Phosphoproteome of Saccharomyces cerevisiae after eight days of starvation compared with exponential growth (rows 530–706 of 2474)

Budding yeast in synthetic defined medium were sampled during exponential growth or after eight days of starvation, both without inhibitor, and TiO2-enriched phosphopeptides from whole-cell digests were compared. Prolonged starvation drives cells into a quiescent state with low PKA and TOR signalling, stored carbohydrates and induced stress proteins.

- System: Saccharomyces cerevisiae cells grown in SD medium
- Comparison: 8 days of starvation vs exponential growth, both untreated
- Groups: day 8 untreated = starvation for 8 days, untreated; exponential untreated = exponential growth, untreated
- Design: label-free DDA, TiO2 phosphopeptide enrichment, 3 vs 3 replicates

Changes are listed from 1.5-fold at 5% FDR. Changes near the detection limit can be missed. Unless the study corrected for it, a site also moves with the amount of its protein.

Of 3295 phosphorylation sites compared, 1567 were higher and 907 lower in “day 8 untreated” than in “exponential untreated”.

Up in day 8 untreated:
- EAP1 S263 Protein EAP1 [P36041]; 11-fold, 3/3 agree, q=0.0001
- PRM15 S158 Phosphoribomutase [Q03262]; 11-fold, 3/3 agree, q=0.0001
- YDL180W S225 Uncharacterized membrane protein YDL180W [Q12301]; 11-fold, 2/2 agree, q=0.0008
- GIP3 S1042 GLC7-interacting protein 3 [Q03016]; 11-fold, 3/3 agree, q=4e-05
- GYL1 T17 Probable GTPase-activating protein GYL1 [Q04322]; 11-fold, 3/3 agree, q=0.0003
- IRA2 S433 Inhibitory regulator protein IRA2 [P19158]; 11-fold, 3/3 agree, q=0.0002
- NVJ1 S190 Nucleus-vacuole junction protein 1 [P38881]; 11-fold, 3/3 agree, q=0.0003
- DUF1 S748 DUB-associated factor 1 [Q99247]; 11-fold, 2/2 agree, q=0.001
- FUN12 T390 Eukaryotic translation initiation factor 5B [P39730]; 11-fold, 3/3 agree, q=6e-05
- HSP12 S59 12 kDa heat shock protein [P22943]; 11-fold, 3/3 agree, q=8e-05
- SEF1 T846 Putative transcription factor SEF1 [P34228]; 11-fold, 3/3 agree, q=0.0002
- YAK1 T288 Dual specificity protein kinase YAK1 [P14680]; 11-fold, 3/3 agree, q=1e-05
- REG1 S242 Resistance to glucose repression protein 1 [Q00816]; 11-fold, 3/3 agree, q=6e-06
- SSN3 T149 Meiotic mRNA stability protein kinase SSN3 [P39073]; 10-fold, 3/3 agree, q=0.0003
- DED1 S576 ATP-dependent RNA helicase DED1 [P06634]; 10-fold, 3/3 agree, q=5e-05
- NAP1 T20 Nucleosome assembly protein [P25293]; 10-fold, 2/2 agree, q=0.0007
- MSC3 S392 Meiotic sister-chromatid recombination protein 3 [Q05812]; 10-fold, 3/3 agree, q=2e-05
- YGR250C S482 Uncharacterized RNA-binding protein YGR250C [P53316]; 10-fold, 3/3 agree, q=1e-05
- YNL194C T277 Uncharacterized plasma membrane protein YNL194C [P40169]; 10-fold, 3/3 agree, q=8e-05
- PTK2 S778 Serine/threonine-protein kinase PTK2/STK2 [P47116]; 10-fold, 3/3 agree, q=0.0006
- DED1 S572 ATP-dependent RNA helicase DED1 [P06634]; 10-fold, 3/3 agree, q=6e-05
- HSP12 S73 12 kDa heat shock protein [P22943]; 10-fold, 3/3 agree, q=6e-06
- MDG1 S263 Signal transduction protein MDG1 [P53885]; 9.9-fold, 3/3 agree, q=5e-05
- ARE2 S176 Sterol O-acyltransferase 2 [P53629]; 9.9-fold, 3/3 agree, q=0.0001
- SOD1 S99 Superoxide dismutase [Cu-Zn] [P00445]; 9.9-fold, 3/3 agree, q=0.0001
- CMP2 T31 Serine/threonine-protein phosphatase 2B catalytic subunit A2 [P14747]; 9.9-fold, 3/3 agree, q=0.0002
- TCD2 S52 tRNA threonylcarbamoyladenosine dehydratase 2 [P36101]; 9.8-fold, 3/3 agree, q=9e-05
- PTK2 T56 Serine/threonine-protein kinase PTK2/STK2 [P47116]; 9.7-fold, 3/3 agree, q=4e-05
- SEF1 S8 Putative transcription factor SEF1 [P34228]; 9.5-fold, 3/3 agree, q=0.0001
- NUP100 S763 Nucleoporin NUP100/NSP100 [Q02629]; 9.5-fold, 3/3 agree, q=3e-05
- TRS85 S98 Trafficking protein particle complex III-specific subunit 85 [P46944]; 9.4-fold, 3/3 agree, q=2e-05
- SSA1 S508 Heat shock protein SSA1 [P10591]; 9.3-fold, 3/3 agree, q=0.0002
- TSL1 S155 Trehalose synthase complex regulatory subunit TSL1 [P38427]; 9.3-fold, 3/3 agree, q=6e-05
- PKH2 S988 and/or S992 Serine/threonine-protein kinase PKH2 [Q12236]; 9.2-fold, 3/3 agree, q=0.0004
- TDH3 T252 Glyceraldehyde-3-phosphate dehydrogenase 3 [P00359]; 9.2-fold, 3/3 agree, q=0.0002
- VPS60 S12 Vacuolar protein-sorting-associated protein 60 [Q03390]; 9.1-fold, 3/3 agree, q=0.0004
- CDC39 S755 General negative regulator of transcription subunit 1 [P25655]; 9.1-fold, 3/3 agree, q=0.0001
- RAD23 T139 UV excision repair protein RAD23 [P32628]; 9.1-fold, 3/3 agree, q=9e-05
- CRN1 S462 Coronin-like protein [Q06440]; 9-fold, 3/3 agree, q=7e-05
- CWC2 S313 Pre-mRNA-splicing factor CWC2 [Q12046]; 9-fold, 3/3 agree, q=6e-05
- YGR237C S667 Uncharacterized protein YGR237C [P50089]; 9-fold, 3/3 agree, q=0.002
- MUK1 T498 Protein MUK1 [Q02866]; 8.9-fold, 3/3 agree, q=2e-05
- YPK2 T63 Serine/threonine-protein kinase YPK2/YKR2 [P18961]; 8.8-fold, 3/3 agree, q=2e-05
- SLA2 T298 Protein SLA2 [P33338]; 8.8-fold, 3/3 agree, q=7e-05

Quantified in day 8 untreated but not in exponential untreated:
- SAP155 S64 SIT4-associating protein SAP155 [P43612]; 3/3 replicates
- RPS1B T254 Small ribosomal subunit protein eS1B [P23248]; 3/3 replicates
- NDE1 S484 External NADH-ubiquinone oxidoreductase 1, mitochondrial [P40215]; 3/3 replicates
- RPG1 S220 Eukaryotic translation initiation factor 3 subunit A [P38249]; 3/3 replicates
- DRS1 S128 ATP-dependent RNA helicase DRS1 [P32892]; 3/3 replicates
- AVO1 S1024 and/or S1027 Target of rapamycin complex 2 subunit AVO1 [Q08236]; 3/3 replicates
- LSB3 S402 LAS seventeen-binding protein 3 [P43603]; 3/3 replicates
- RPS1A T254 Small ribosomal subunit protein eS1A [P33442]; 3/3 replicates
- AMS1 S71 Alpha-mannosidase [P22855]; 3/3 replicates
- LSG1 S107 Large subunit GTPase 1 [P53145]; 3/3 replicates
- SPG4 S63 Stationary phase protein 4 [Q04438]; 3/3 replicates
- PSK1 T236 Serine/threonine-protein kinase PSK1 [P31374]; 3/3 replicates
- NOT3 S348 General negative regulator of transcription subunit 3 [P06102]; 3/3 replicates
- GAC1 S400 Serine/threonine-protein phosphatase 1 regulatory subunit GAC1 [P28006]; 3/3 replicates
- BAP3 S64 Valine amino-acid permease [P41815]; 3/3 replicates
- HBT1 S427 Protein HBT1 [Q07653]; 3/3 replicates
- ATG29 S97 Autophagy-related protein 29 [Q12092]; 3/3 replicates
- KEL1 T467 Kelch repeat-containing protein 1 [P38853]; 3/3 replicates
- GLO3 S216 ADP-ribosylation factor GTPase-activating protein GLO3 [P38682]; 3/3 replicates
- SEC7 S1752 ADP-ribosylation factor guanine nucleotide-exchange factor SEC7 [P11075]; 3/3 replicates
- YJL055W S234 LOG family protein YJL055W [P47044]; 3/3 replicates
- GUT1 T103 Glycerol kinase [P32190]; 3/3 replicates
- YGR237C S539 Uncharacterized protein YGR237C [P50089]; 3/3 replicates
- BUL1 S87 Ubiquitin ligase-binding protein BUL1 [P48524]; 3/3 replicates
- FBP26 S435 Fructose-2,6-bisphosphatase [P32604]; 3/3 replicates
- DEP1 S120 Transcriptional regulatory protein DEP1 [P31385]; 3/3 replicates
- ROD1 S706 Protein ROD1 [Q02805]; 3/3 replicates
- JEN1 S66 and/or T70 Carboxylic acid transporter protein homolog [P36035]; 3/3 replicates
- STI1 S245 Heat shock protein STI1 [P15705]; 3/3 replicates
- NOP56 S321 Nucleolar protein 56 [Q12460]; 3/3 replicates
- TEF1 S173 Elongation factor 1-alpha [P02994]; 3/3 replicates
- SEG1 S818 Eisosome protein SEG1 [Q04279]; 3/3 replicates
- CAB3 S54 Coenzyme A biosynthesis protein 3 [P36076]; 3/3 replicates
- HSP26 T139 Heat shock protein 26 [P15992]; 3/3 replicates
- TCB1 S59 Tricalbin-1 [Q12466]; 3/3 replicates
- YAP1 S590 AP-1-like transcription factor YAP1 [P19880]; 3/3 replicates
- REG1 S936 Resistance to glucose repression protein 1 [Q00816]; 3/3 replicates
- ENO1 S37 Enolase 1 [P00924]; 3/3 replicates
- ARO8 S272 Aromatic/aminoadipate aminotransferase 1 [P53090]; 3/3 replicates
- CPR1 S75 Peptidyl-prolyl cis-trans isomerase [P14832]; 3/3 replicates
- CTT1 S434 Catalase T [P06115]; 3/3 replicates
- SPG4 S67 Stationary phase protein 4 [Q04438]; 3/3 replicates
- MSC3 S55 Meiotic sister-chromatid recombination protein 3 [Q05812]; 3/3 replicates
- YTA7 S941 ATPase histone chaperone YTA7 [P40340]; 3/3 replicates

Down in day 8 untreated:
- KCS1 S581 Inositol hexakisphosphate kinase 1 [Q12494]; 9.3-fold, 3/3 agree, q=0.0009
- ENT1 S328 Epsin-1 [Q12518]; 9.2-fold, 3/3 agree, q=1e-05
- BCK1 S1058 Serine/threonine-protein kinase BCK1/SLK1/SSP31 [Q01389]; 9.2-fold, 3/3 agree, q=0.0009
- CYK3 S122 Cytokinesis protein 3 [Q07533]; 9.1-fold, 3/3 agree, q=6e-05
- DNF3 S1616 Probable phospholipid-transporting ATPase DNF3 [Q12674]; 9-fold, 2/2 agree, q=0.0002
- YTA7 S304 ATPase histone chaperone YTA7 [P40340]; 9-fold, 2/2 agree, q=0.0005
- ICS2 S122 Increased copper sensitivity protein 2 [P38284]; 9-fold, 2/2 agree, q=0.0001
- FHL1 S393 Pre-rRNA-processing protein FHL1 [P39521]; 8.9-fold, 3/3 agree, q=3e-05
- HAL5 S280 Serine/threonine-protein kinase HAL5 [P38970]; 8.9-fold, 3/3 agree, q=6e-05
- PWP1 S52 Periodic tryptophan protein 1 [P21304]; 8.9-fold, 3/3 agree, q=1e-05
- PBP1 T193 PAB1-binding protein 1 [P53297]; 8.9-fold, 2/2 agree, q=0.0006
- MSC3 S60 Meiotic sister-chromatid recombination protein 3 [Q05812]; 8.9-fold, 3/3 agree, q=0.0003
- HAA1 S489 Transcriptional activator HAA1 [Q12753]; 8.8-fold, 3/3 agree, q=3e-05
- CDC3 S9 Cell division control protein 3 [P32457]; 8.7-fold, 2/2 agree, q=7e-05
- POP2 S39 Poly(A) ribonuclease POP2 [P39008]; 8.7-fold, 3/3 agree, q=0.0001
- VTS1 S30 RNA-binding protein VTS1 [Q08831]; 8.7-fold, 3/3 agree, q=4e-05
- HPC2 S47 Histone promoter control protein 2 [Q01448]; 8.6-fold, 3/3 agree, q=0.0008
- BOI2 S24 BEM1-interacting protein 2 [P39969]; 8.6-fold, 3/3 agree, q=0.0003
- SEG1 S63 Eisosome protein SEG1 [Q04279]; 8.6-fold, 3/3 agree, q=0.0001
- PTP3 S492 Tyrosine-protein phosphatase 3 [P40048]; 8.6-fold, 2/2 agree, q=0.0002
- PAR32 S138 Protein PAR32 [Q12515]; 8.5-fold, 3/3 agree, q=1e-05
- PDA1 S313 Pyruvate dehydrogenase E1 component subunit alpha, mitochondrial [P16387]; 8.4-fold, 3/3 agree, q=0.0002
- MOT1 S247 TATA-binding protein-associated factor MOT1 [P32333]; 8.4-fold, 2/2 agree, q=0.0003
- CYK3 S118 Cytokinesis protein 3 [Q07533]; 8.4-fold, 3/3 agree, q=9e-05
- IST1 S244 Vacuolar protein sorting-associated protein IST1 [P53843]; 8.4-fold, 3/3 agree, q=3e-05
- DPB3 S186 DNA polymerase epsilon subunit C [P27344]; 8.4-fold, 3/3 agree, q=2e-05
- STE20 T218 Serine/threonine-protein kinase STE20 [Q03497]; 8.4-fold, 3/3 agree, q=0.0003
- PAL1 S49 Protein PAL1 [Q05518]; 8.3-fold, 2/2 agree, q=0.001
- CHS5 S365 Chitin biosynthesis protein CHS5 [Q12114]; 8.2-fold, 2/2 agree, q=0.0001
- YSP2 S411 Membrane-anchored lipid-binding protein YSP2 [Q06681]; 8.2-fold, 3/3 agree, q=0.0003
- TY1B-PL T412 Transposon Ty1-PL Gag-Pol polyprotein [Q12414]; 8.2-fold, 2/2 agree, q=0.05
- SHS1 S545 Seventh homolog of septin 1 [Q07657]; 8.2-fold, 3/3 agree, q=0.001
- FLC3 S782 Putative flavin carrier protein 3 [P53121]; 8.2-fold, 2/2 agree, q=8e-05
- AVT1 S50 Vacuolar amino acid transporter 1 [P47082]; 8.1-fold, 2/2 agree, q=0.0004
- BIM1 S148 Protein BIM1 [P40013]; 8.1-fold, 3/3 agree, q=0.0001
- SMI1 S394 Cell wall assembly regulator SMI1 [P32566]; 8-fold, 2/2 agree, q=0.0001
- ASK10 S985 Activator of SKN7 protein 10 [P48361]; 8-fold, 2/2 agree, q=0.0001
- BCK1 S1061 Serine/threonine-protein kinase BCK1/SLK1/SSP31 [Q01389]; 8-fold, 3/3 agree, q=0.0006
- BOI1 S412 BEM1-interacting protein 1 [P38041]; 8-fold, 3/3 agree, q=5e-05
- RAV1 S1211 Regulator of V-ATPase in vacuolar membrane protein 1 [P47104]; 7.9-fold, 3/3 agree, q=0.0003
- SEC7 S1220 ADP-ribosylation factor guanine nucleotide-exchange factor SEC7 [P11075]; 7.9-fold, 3/3 agree, q=0.003
- VTC5 S241 Vacuole transporter chaperone complex subunit 5 [P38966]; 7.8-fold, 3/3 agree, q=7e-05
- MCM10 S66 Minichromosome maintenance protein 10 [P32354]; 7.8-fold, 3/3 agree, q=0.0003
- PXL1 S485 Paxillin-like protein 1 [P36166]; 7.7-fold, 2/2 agree, q=0.003

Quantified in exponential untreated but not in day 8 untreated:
- RAD9 S56 DNA repair protein RAD9 [P14737]; 3/3 replicates
- STE20 S517 Serine/threonine-protein kinase STE20 [Q03497]; 3/3 replicates
- STE20 T512 Serine/threonine-protein kinase STE20 [Q03497]; 3/3 replicates
- UAF30 S223 Upstream activation factor subunit UAF30 [Q08747]; 3/3 replicates
- YTA6 S255 Probable 26S proteasome subunit YTA6 [P40328]; 3/3 replicates
- SRB4 T56 Mediator of RNA polymerase II transcription subunit 17 [P32569]; 3/3 replicates
- TGL5 Y676 Triacylglycerol lipase 5 [Q12043]; 3/3 replicates
- TPO4 S10 Polyamine transporter 4 [Q12256]; 3/3 replicates
- TPO4 S4 Polyamine transporter 4 [Q12256]; 3/3 replicates
- BBC1 S631 Myosin tail region-interacting protein MTI1 [P47068]; 3/3 replicates
- VTC3 S589 Vacuolar transporter chaperone 3 complex subunit 3 [Q02725]; 3/3 replicates
- ATG13 S554 Autophagy-related protein 13 [Q06628]; 3/3 replicates
- BUD4 S119 Bud site selection protein 4 [P47136]; 3/3 replicates
- BUD4 S91 Bud site selection protein 4 [P47136]; 3/3 replicates
- GNP1 S113 High-affinity glutamine permease [P48813]; 3/3 replicates
- SYG1 S868 Protein SYG1 [P40528]; 3/3 replicates
- BIT61 S144 Target of rapamycin complex 2 subunit BIT61 [P47041]; 3/3 replicates
- SLA1 S454 Actin cytoskeleton-regulatory complex protein SLA1 [P32790]; 3/3 replicates
- SKT5 S133 Chitin synthase regulator SKT5 [P34226]; 3/3 replicates
- SKT5 S136 Chitin synthase regulator SKT5 [P34226]; 3/3 replicates
- HOF1 S478 Cytokinesis protein 2 [Q05080]; 3/3 replicates
- BUD3 S789 Bud site selection protein 3 [P25558]; 3/3 replicates
- BSP1 S185 F-actin capping regulator BSP1 [Q06604]; 3/3 replicates
- SWI5 S664 Transcriptional factor SWI5 [P08153]; 3/3 replicates
- BUD4 S96 Bud site selection protein 4 [P47136]; 3/3 replicates
- BSC6 S41 Bypass of stop codon protein 6 [Q08280]; 3/3 replicates
- DRE2 S283 Fe-S cluster assembly protein DRE2 [P36152]; 3/3 replicates
- STE20 S502 Serine/threonine-protein kinase STE20 [Q03497]; 3/3 replicates
- NIS1 S300 Protein NIS1 [P53939]; 3/3 replicates
- BOI1 S540 BEM1-interacting protein 1 [P38041]; 3/3 replicates
- PEX30 S420 Peroxisomal membrane protein PEX30 [Q06169]; 3/3 replicates
- SFL1 S556 Flocculation suppression protein [P20134]; 3/3 replicates
- SIZ1 S794 E3 SUMO-protein ligase SIZ1 [Q04195]; 3/3 replicates
- BBC1 S638 Myosin tail region-interacting protein MTI1 [P47068]; 3/3 replicates
- TAT1 S80 Valine/tyrosine/tryptophan amino-acid permease 1 [P38085]; 3/3 replicates
- CLA4 S425 Serine/threonine-protein kinase CLA4 [P48562]; 3/3 replicates
- FMP42 S269 Protein FMP42 [Q04991]; 3/3 replicates
- UTP8 S148 U3 small nucleolar RNA-associated protein 8 [P53276]; 3/3 replicates
- SAM3 S20 S-adenosylmethionine permease SAM3 [Q08986]; 3/3 replicates
- HIP1 T76 Histidine permease [P06775]; 3/3 replicates
- YOR1 S10 Oligomycin resistance ATP-dependent permease YOR1 [P53049]; 3/3 replicates
- RAV1 S1244 Regulator of V-ATPase in vacuolar membrane protein 1 [P47104]; 3/3 replicates
- SEC4 S8 Ras-related protein SEC4 [P07560]; 3/3 replicates
- SEC16 S765 COPII coat assembly protein SEC16 [P48415]; 3/3 replicates
- YSP2 S572 Membrane-anchored lipid-binding protein YSP2 [Q06681]; 3/3 replicates